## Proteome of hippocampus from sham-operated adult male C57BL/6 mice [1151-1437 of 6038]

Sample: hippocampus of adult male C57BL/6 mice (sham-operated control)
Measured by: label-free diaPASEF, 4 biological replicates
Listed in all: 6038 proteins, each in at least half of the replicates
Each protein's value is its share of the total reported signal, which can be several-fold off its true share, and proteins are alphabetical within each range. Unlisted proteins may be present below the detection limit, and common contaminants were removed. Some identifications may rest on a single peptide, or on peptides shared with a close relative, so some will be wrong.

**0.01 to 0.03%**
Abhd12 Lysophosphatidylserine lipase ABHD12 [Q99LR1]
Abhd16a Phosphatidylserine lipase ABHD16A [Q9Z1Q2]
Acaa1a 3-ketoacyl-CoA thiolase A, peroxisomal [Q921H8]
Acaa2 3-ketoacyl-CoA thiolase, mitochondrial [Q8BWT1]
Acad8 Isobutyryl-CoA dehydrogenase, mitochondrial [Q9D7B6]
Acad9 Complex I assembly factor ACAD9, mitochondrial [Q8JZN5]
Acadm Medium-chain specific acyl-CoA dehydrogenase, mitochondrial [P45952]
Acot9 Acyl-coenzyme A thioesterase 9, mitochondrial [Q9R0X4]
Acsf2 Medium-chain acyl-CoA ligase ACSF2, mitochondrial [Q8VCW8]
Acsl6 Long-chain-fatty-acid--CoA ligase 6 [Q91WC3]
Actr1a Alpha-centractin [P61164]
Acyp2 Acylphosphatase-2 [P56375]
Adam11 Disintegrin and metalloproteinase domain-containing protein 11 [Q9R1V4]
Adam23 Disintegrin and metalloproteinase domain-containing protein 23 [Q9R1V7]
Adk Adenosine kinase [P55264]
Akr7a2 Aflatoxin B1 aldehyde reductase member 2 [Q8CG76]
Alad Delta-aminolevulinic acid dehydratase [P10518]
Aldh9a1 4-trimethylaminobutyraldehyde dehydrogenase [Q9JLJ2]
Ank3 Ankyrin-3 [G5E8K5]
Appl1 DCC-interacting protein 13-alpha [Q8K3H0]
Arf4 ADP-ribosylation factor 4 [P61750]
Arl8b ADP-ribosylation factor-like protein 8B [Q9CQW2]
Armc1 Armadillo repeat-containing protein 1 [Q9D7A8]
Atad3a ATPase family AAA domain-containing protein 3A [Q925I1]
Atic Bifunctional purine biosynthesis protein ATIC [Q9CWJ9]
Atp12a Potassium-transporting ATPase alpha chain 2 [Q9Z1W8]
Atp6ap1 V-type proton ATPase subunit S1 [Q9R1Q9]
Bles03 UPF0696 protein C11orf68 homolog [Q8VD62]
Btla B- and T-lymphocyte attenuator [Q7TSA3]
Bub3 Mitotic checkpoint protein BUB3 [Q9WVA3]
C1qc Complement C1q subcomponent subunit C [Q02105]
Camk4 Calcium/calmodulin-dependent protein kinase type IV [P08414]
Cask Peripheral plasma membrane protein CASK [O70589]
Cck Cholecystokinin [P09240]
Ccsap Centriole, cilia and spindle-associated protein [Q8QZT2]
Cct5 T-complex protein 1 subunit epsilon [P80316]
Cdh13 Cadherin-13 [Q9WTR5]
Cdip1 Cell death-inducing p53-target protein 1 [Q9DB75]
Cdipt CDP-diacylglycerol--inositol 3-phosphatidyltransferase [Q8VDP6]
Cdk5 Cyclin-dependent kinase 5 [P49615]
Celf2 CUGBP Elav-like family member 2 [Q9Z0H4]
Chchd6 MICOS complex subunit Mic25 [Q91VN4]
Chmp1a Charged multivesicular body protein 1a [Q921W0]
Ckap5 Cytoskeleton-associated protein 5 [A2AGT5]
Clasp2 CLIP-associating protein 2 [Q8BRT1]
Clic4 Chloride intracellular channel protein 4 [Q9QYB1]
Clvs1 Clavesin-1 [Q9D4C9]
Cnksr2 Connector enhancer of kinase suppressor of ras 2 [Q80YA9]
Cops2 COP9 signalosome complex subunit 2 [P61202]
Cops7a COP9 signalosome complex subunit 7a [Q9CZ04]
Coq9 Ubiquinone biosynthesis protein COQ9, mitochondrial [Q8K1Z0]
Coro1b Coronin-1B [Q9WUM3]
Cpne4 Copine-4 [Q8BLR2]
Cpt1c Palmitoyl thioesterase CPT1C [Q8BGD5]
Crip2 Cysteine-rich protein 2 [Q9DCT8]
Crtc1 CREB-regulated transcription coactivator 1 [Q68ED7]
Cryz Quinone oxidoreductase [P47199]
Cse1l Exportin-2 [Q9ERK4]
Cstf2t Cleavage stimulation factor subunit 2 tau variant [Q8C7E9]
Cttnbp2 Cortactin-binding protein 2 [B9EJA2]
Cul2 Cullin-2 [Q9D4H8]
Cul5 Cullin-5 [Q9D5V5]
Cyb5r1 NADH-cytochrome b5 reductase 1 [Q9DB73]
Dapk1 Death-associated protein kinase 1 [Q80YE7]
Dctn1 Dynactin subunit 1 [O08788]
Deptor DEP domain-containing mTOR-interacting protein [Q570Y9]
Dhrs1 Dehydrogenase/reductase SDR family member 1 [Q99L04]
Dhx9 ATP-dependent RNA helicase A [O70133]
Dlgap1 Disks large-associated protein 1 [Q9D415]
Dlgap3 Disks large-associated protein 3 [Q6PFD5]
Dnpep Aspartyl aminopeptidase [Q9Z2W0]
Dtd1 D-aminoacyl-tRNA deacylase 1 [Q9DD18]
Dync1i2 Cytoplasmic dynein 1 intermediate chain 2 [O88487]
Dync1li2 Cytoplasmic dynein 1 light intermediate chain 2 [Q6PDL0]
Ecsit Evolutionarily conserved signaling intermediate in Toll pathway, mitochondrial [Q9QZH6]
Eif3j1/Eif3j2 Eukaryotic translation initiation factor 3 subunit J-A [Q3UGC7]
Eif4a1 Eukaryotic initiation factor 4A-I [P60843]
Elmo2 Engulfment and cell motility protein 2 [Q8BHL5]
Endod1 Endonuclease domain-containing 1 protein [Q8C522]
Epha4 Ephrin type-A receptor 4 [Q03137]
Eprs1 Bifunctional glutamate/proline--tRNA ligase [Q8CGC7]
Eps15l1 Epidermal growth factor receptor substrate 15-like 1 [Q60902]
Erc1 ELKS/Rab6-interacting/CAST family member 1 [Q99MI1]
Erp29 Endoplasmic reticulum resident protein 29 [P57759]
Ewsr1 RNA-binding protein EWS [Q61545]
Fahd2a Oxaloacetate tautomerase Fahd2a, mitochondrial [Q3TC72]
Faim2 Protein lifeguard 2 [Q8K097]
Fam162a Protein FAM162A [Q9D6U8]
Fam219a Protein FAM219A [Q9D772]
Farp1 FERM, ARHGEF and pleckstrin domain-containing protein 1 [F8VPU2]
Farsb Phenylalanine--tRNA ligase beta subunit [Q9WUA2]
Fau Ubiquitin-like FUBI-ribosomal protein eS30 fusion protein [P62862]
Fbxo2 F-box only protein 2 [Q80UW2]
Fdxr NADPH:adrenodoxin oxidoreductase, mitochondrial [Q61578]
Fis1 Mitochondrial fission 1 protein [Q9CQ92]
Fkbp4 Peptidyl-prolyl cis-trans isomerase FKBP4 [P30416]
Flot2 Flotillin-2 [Q60634]
Focad Focadhesin [A2AKG8]
Fyn Tyrosine-protein kinase Fyn [P39688]
Gad2 Glutamate decarboxylase 2 [P48320]
Ganab Neutral alpha-glucosidase AB [Q8BHN3]
Gclc Glutamate--cysteine ligase catalytic subunit [P97494]
Gdap1 Ganglioside-induced differentiation-associated protein 1 [O88741]
Glrx Glutaredoxin-1 [Q9QUH0]
Gltp Glycolipid transfer protein [Q9JL62]
Gmps GMP synthase [glutamine-hydrolyzing] [Q3THK7]
Gnb5 Guanine nucleotide-binding protein subunit beta-5 [P62881]
Gnpda1 Glucosamine-6-phosphate deaminase 1 [O88958]
Gpr37l1 G-protein coupled receptor 37-like 1 [Q99JG2]
Gpx4 Phospholipid hydroperoxide glutathione peroxidase GPX4 [O70325]
Gria4 Glutamate receptor 4 [Q9Z2W8]
Gripap1 GRIP1-associated protein 1 [Q8VD04]
Gsn Gelsolin [P13020]
Gsr Glutathione reductase, mitochondrial [P47791]
Guk1 Guanylate kinase [Q64520]
H1-5 Histone H1.5 [P43276]
H2az1/H2az2 Histone H2A.Z [P0C0S6]
H2bc21/H2bc26/H2bu2 Histone H2B type 2-E [Q64524]
H3-5/H3c1/H3c2/… Histone H3.3C [P02301]
Hacd3 Very-long-chain (3R)-3-hydroxyacyl-CoA dehydratase 3 [Q8K2C9]
Hcn2 Potassium/sodium hyperpolarization-activated cyclic nucleotide-gated channel 2 [O88703]
Hexb Beta-hexosaminidase subunit beta [P20060]
Hibadh 3-hydroxyisobutyrate dehydrogenase, mitochondrial [Q99L13]
Hira Protein HIRA [Q61666]
Hnrnpa0 Heterogeneous nuclear ribonucleoprotein A0 [Q9CX86]
Hnrnpdl Heterogeneous nuclear ribonucleoprotein D-like [Q9Z130]
Hras GTPase HRas [Q61411]
Hsd17b12 Very-long-chain 3-oxoacyl-CoA reductase [O70503]
Hyou1 Hypoxia up-regulated protein 1 [Q9JKR6]
Iars2 Isoleucine--tRNA ligase, mitochondrial [Q8BIJ6]
Ilf2 Interleukin enhancer-binding factor 2 [Q9CXY6]
Ilf3 Interleukin enhancer-binding factor 3 [Q9Z1X4]
Ipo7 Importin-7 [Q9EPL8]
Kcnma1 Calcium-activated potassium channel subunit alpha-1 [Q08460]
Kctd16 BTB/POZ domain-containing protein KCTD16 [Q5DTY9]
Khsrp Far upstream element-binding protein 2 [Q3U0V1]
Kiaa0513 Uncharacterized protein KIAA0513 [Q8R0A7]
Kif5b Kinesin-1 heavy chain [Q61768]
Kpna3 Importin subunit alpha-4 [O35344]
Lgalsl Galectin-related protein [Q8VED9]
Lgi3 Leucine-rich repeat LGI family member 3 [Q8K406]
Lmna Prelamin-A/C [P48678]
Lmnb2 Lamin-B2 [P21619]
Lonp1 Lon protease homolog, mitochondrial [Q8CGK3]
Lrpprc Leucine-rich PPR motif-containing protein, mitochondrial [Q6PB66]
Lrrc57 Leucine-rich repeat-containing protein 57 [Q9D1G5]
Lrrc59 Leucine-rich repeat-containing protein 59 [Q922Q8]
Macroh2a1 Core histone macro-H2A.1 [Q9QZQ8]
Map6d1 MAP6 domain-containing protein 1 [Q14BB9]
Mark2 Serine/threonine-protein kinase MARK2 [Q05512]
Mat2b Methionine adenosyltransferase 2 subunit beta [Q99LB6]
Mcts1 Malignant T-cell-amplified sequence 1 [Q9DB27]
Me3 NADP-dependent malic enzyme, mitochondrial [Q8BMF3]
Mia2 Melanoma inhibitory activity protein 2 [Q91ZV0]
Mpi Mannose-6-phosphate isomerase [Q924M7]
Mras Ras-related protein M-Ras [O08989]
Mt-Cyb Cytochrome b [P00158]
Mtarc2 Mitochondrial amidoxime reducing component 2 [Q922Q1]
Mtcl3 Microtubule cross-linking factor 3 [Q6NZL0]
Mtfp1 Mitochondrial fission process protein 1 [Q9CRB8]
Mthfd1 C-1-tetrahydrofolate synthase, cytoplasmic [Q922D8]
Myl6b Myosin light chain 6B [Q8CI43]
Myo1d Unconventional myosin-Id [Q5SYD0]
Nap1l4 Nucleosome assembly protein 1-like 4 [Q78ZA7]
Ncs1 Neuronal calcium sensor 1 [Q8BNY6]
Ndufa3 NADH dehydrogenase [ubiquinone] 1 alpha subcomplex subunit 3 [Q9CQ91]
Ndufab1 Acyl carrier protein, mitochondrial [Q9CR21]
Nedd8 Ubiquitin-like protein NEDD8 [P29595]
Nes Nestin [Q6P5H2]
Nlgn3 Neuroligin-3 [Q8BYM5]
Nrn1 Neuritin [Q8CFV4]
Nucks1 Nuclear ubiquitous casein and cyclin-dependent kinase substrate 1 [Q80XU3]
Opa3 Optic atrophy 3 protein homolog [Q505D7]
Osbpl1a Oxysterol-binding protein-related protein 1 [Q91XL9]
Pacsin2 Protein kinase C and casein kinase substrate in neurons protein 2 [Q9WVE8]
Paics Bifunctional phosphoribosylaminoimidazole carboxylase/phosphoribosylaminoimidazole succinocarboxamide synthetase [Q9DCL9]
Pank4 4'-phosphopantetheine phosphatase [Q80YV4]
Pcca Propionyl-CoA carboxylase alpha chain, mitochondrial [Q91ZA3]
Pcsk1n ProSAAS [Q9QXV0]
Pde1b Dual specificity calcium/calmodulin-dependent 3',5'-cyclic nucleotide phosphodiesterase 1B [Q01065]
Pde2a cGMP-dependent 3',5'-cyclic phosphodiesterase [Q922S4]
Pex5l PEX5-related protein [Q8C437]
Pgd 6-phosphogluconate dehydrogenase, decarboxylating [Q9DCD0]
Pgls 6-phosphogluconolactonase [Q9CQ60]
Pgm2 Phosphopentomutase [Q7TSV4]
Phactr1 Phosphatase and actin regulator 1 [Q2M3X8]
Pikfyve 1-phosphatidylinositol 3-phosphate 5-kinase [Q9Z1T6]
Pip4k2b Phosphatidylinositol 5-phosphate 4-kinase type-2 beta [Q80XI4]
Pitpna Phosphatidylinositol transfer protein alpha isoform [P53810]
Pkp4 Plakophilin-4 [Q68FH0]
Plpbp Pyridoxal phosphate homeostasis protein [Q9Z2Y8]
Plppr2 Phospholipid phosphatase-related protein type 2 [Q8VCY8]
Ppa2 Inorganic pyrophosphatase 2, mitochondrial [Q91VM9]
Ppfia3 Liprin-alpha-3 [P60469]
Ppm1e Protein phosphatase 1E [Q80TL0]
Ppp5c Serine/threonine-protein phosphatase 5 [Q60676]
Praf2 PRA1 family protein 2 [Q9JIG8]
Prep Prolyl endopeptidase [Q9QUR6]
Prkaca cAMP-dependent protein kinase catalytic subunit alpha [P05132]
Prpsap2 Phosphoribosyl pyrophosphate synthase-associated protein 2 [Q8R574]
Prxl2b Prostamide/prostaglandin F synthase [Q9DB60]
Psip1 PC4 and SFRS1-interacting protein [Q99JF8]
Psmc1 26S proteasome regulatory subunit 4 [P62192]
Psmd1 26S proteasome non-ATPase regulatory subunit 1 [Q3TXS7]
Psmd11 26S proteasome non-ATPase regulatory subunit 11 [Q8BG32]
Psmd12 26S proteasome non-ATPase regulatory subunit 12 [Q9D8W5]
Psmd3 26S proteasome non-ATPase regulatory subunit 3 [P14685]
Psmd7 26S proteasome non-ATPase regulatory subunit 7 [P26516]
Psmd9 26S proteasome non-ATPase regulatory subunit 9 [Q9CR00]
Ptbp2 Polypyrimidine tract-binding protein 2 [Q91Z31]
Ptges3 Prostaglandin E synthase 3 [Q9R0Q7]
Ptpra Receptor-type tyrosine-protein phosphatase alpha [P18052]
Ptprs Receptor-type tyrosine-protein phosphatase S [B0V2N1]
Rab21 Ras-related protein Rab-21 [P35282]
Rab37 Ras-related protein Rab-37 [Q9JKM7]
Rabggta Geranylgeranyl transferase type-2 subunit alpha [Q9JHK4]
Rap2a Ras-related protein Rap-2a [Q80ZJ1]
Rbbp4 Histone-binding protein RBBP4 [Q60972]
Rgs7 Regulator of G-protein signaling 7 [O54829]
Rhbdf2 Inactive rhomboid protein 2 [Q80WQ6]
Rims1 Regulating synaptic membrane exocytosis protein 1 [Q99NE5]
Rnh1 Ribonuclease inhibitor [Q91VI7]
Rpl24 Large ribosomal subunit protein eL24 [Q8BP67]
Rpl30 Large ribosomal subunit protein eL30 [P62889]
Rpl7a Large ribosomal subunit protein eL8 [P12970]
Rpl9 Large ribosomal subunit protein uL6 [P51410]
Rpn1 Dolichyl-diphosphooligosaccharide--protein glycosyltransferase subunit 1 [Q91YQ5]
Rps29 Small ribosomal subunit protein uS14 [P62274]
Rps6 Small ribosomal subunit protein eS6 [P62754]
Ruvbl1 RuvB-like 1 [P60122]
Ryr2 Ryanodine receptor 2 [E9Q401]
Scaf1 Splicing factor, arginine/serine-rich 19 [Q5U4C3]
Scn3b Sodium channel regulatory subunit beta-3 [Q8BHK2]
Sdr39u1 Epimerase family protein SDR39U1 [Q5M8N4]
Sec14l2 SEC14-like protein 2 [Q99J08]
Sec23a Protein transport protein Sec23A [Q01405]
Sepsecs O-phosphoseryl-tRNA(Sec) selenium transferase [Q6P6M7]
Septin4 Septin-4 [P28661]
Serbp1 SERPINE1 mRNA-binding protein 1 [Q9CY58]
Set Protein SET [Q9EQU5]
Shank1 SH3 and multiple ankyrin repeat domains protein 1 [D3YZU1]
Slc1a4 Neutral amino acid transporter A [O35874]
Slc25a39 Mitochondrial glutathione transporter SLC25A39 [Q9D8K8]
Slc39a3 Zinc transporter ZIP3 [Q99K24]
Slc44a1 Choline transporter-like protein 1 [Q6X893]
Slc7a14 Solute carrier family 7 member 14 [Q8BXR1]
Snap47 Synaptosomal-associated protein 47 [Q8R570]
Snapc4 snRNA-activating protein complex subunit 4 [Q8BP86]
Snx2 Sorting nexin-2 [Q9CWK8]
Sort1 Sortilin [Q6PHU5]
Spag9 C-Jun-amino-terminal kinase-interacting protein 4 [Q58A65]
Src Proto-oncogene tyrosine-protein kinase Src [P05480]
Srr Serine racemase [Q9QZX7]
Ssb Lupus La protein homolog [P32067]
Strap Serine-threonine kinase receptor-associated protein [Q9Z1Z2]
Strn4 Striatin-4 [P58404]
Stxbp5l Syntaxin-binding protein 5-like [Q5DQR4]
Suclg2 Succinate--CoA ligase [GDP-forming] subunit beta, mitochondrial [Q9Z2I8]
Syt12 Synaptotagmin-12 [Q920N7]
Tbc1d10b TBC1 domain family member 10B [Q8BHL3]
Tbc1d24 TBC1 domain family member 24 [Q3UUG6]
Tfb1m Dimethyladenosine transferase 1, mitochondrial [Q8JZM0]
Timm10 Mitochondrial import inner membrane translocase subunit Tim10 [P62073]
Tmem30a Cell cycle control protein 50A [Q8VEK0]
Tollip Toll-interacting protein [Q9QZ06]
Tomm40 Mitochondrial import receptor subunit TOM40 homolog [Q9QYA2]
Tpd52 Tumor protein D52 [Q62393]
Tpp2 Tripeptidyl-peptidase 2 [Q64514]
Trim2 Tripartite motif-containing protein 2 [Q9ESN6]
Trim28 Transcription intermediary factor 1-beta [Q62318]
Trrap Transformation/transcription domain-associated protein [Q80YV3]
Twf1 Twinfilin-1 [Q91YR1]
Txnrd1 Thioredoxin reductase 1, cytoplasmic [Q9JMH6]
Ube2k Ubiquitin-conjugating enzyme E2 K [P61087]
Uchl3 Ubiquitin carboxyl-terminal hydrolase isozyme L3 [Q9JKB1]
Ufd1 Ubiquitin recognition factor in ER-associated degradation protein 1 [P70362]
Unc13a Protein unc-13 homolog A [Q4KUS2]
Vat1 Synaptic vesicle membrane protein VAT-1 homolog [Q62465]
Vgf Neurosecretory protein VGF [Q0VGU4]
Vma21 Vacuolar ATPase assembly integral membrane protein Vma21 [Q78T54]
Wdr13 WD repeat-containing protein 13 [Q91V09]
Wdr37 WD repeat-containing protein 37 [Q8CBE3]
Wdr47 WD repeat-containing protein 47 [Q8CGF6]
Wdr48 WD repeat-containing protein 48 [Q8BH57]
Wfs1 Wolframin [P56695]
Xpo1 Exportin-1 [Q6P5F9]
Zc2hc1a Zinc finger C2HC domain-containing protein 1A [Q8BJH1]